**Cyp2c23 Cytochrome P450 2C23, Rattus norvegicus [P24470]**

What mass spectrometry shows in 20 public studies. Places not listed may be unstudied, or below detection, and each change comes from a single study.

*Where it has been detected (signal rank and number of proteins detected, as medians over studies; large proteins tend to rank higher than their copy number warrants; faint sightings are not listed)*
• kidney tubules; rank 310 of 5900 (1 study)
• primary hepatocytes; rank 260 of 2200 (1 study)
• liver; rank 340 of 3000 (14 studies, middle half 280 to 460)
• glomerulus; rank 520 of 6200 (1 study)
• kidney; rank 440 of 4000 (6 studies, 250 to 1100)
• testis; rank 2300 of 5600 (1 study)
• skeletal muscle; rank 2300 of 3400 (1 study)

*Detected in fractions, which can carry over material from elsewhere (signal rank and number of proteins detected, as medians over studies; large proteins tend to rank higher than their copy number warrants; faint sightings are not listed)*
• liver, microsomes; rank 130 of 5400 (1 study)
• kidney, mitochondria; rank 100 of 810 (1 study)

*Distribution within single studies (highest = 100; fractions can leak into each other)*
• liver 100, kidney 45

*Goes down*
• pregnancy (day 18 of gestation) vs non-pregnant — liver of adult female Wistar rats — 2.2-fold (n=7)

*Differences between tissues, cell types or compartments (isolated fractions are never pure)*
• brain vs liver — Rattus norvegicus — quantified only in liver (n=3)
• kidney vs lung — Rattus norvegicus — 3.7-fold higher (n=8, technical repeats)
• tubules vs glomeruli, after ex vivo perifusion — Rattus norvegicus — 2.4-fold higher (n=3)
• liver vs brain — Rattus norvegicus — 6.2-fold higher (n=8, technical repeats)
• lung vs kidney — Rattus norvegicus — 7.2-fold lower (n=4)
• leg muscle vs kidney — Rattus norvegicus — 1.5-fold lower (n=4)
• testis vs kidney — Rattus norvegicus — 2.8-fold lower (n=4)
• testis vs liver — Rattus norvegicus — quantified only in liver (n=3)